# Felis catus [tau protein] kinase (GSK3A) [M3X6U4]

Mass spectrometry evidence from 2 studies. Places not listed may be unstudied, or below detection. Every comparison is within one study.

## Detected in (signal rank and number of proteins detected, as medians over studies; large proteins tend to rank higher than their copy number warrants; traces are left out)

• connective tissue  #58 of 1800 (1 study)
• brain  #800 of 1300 (1 study)
• skeletal muscle  #1100 of 2100 (1 study)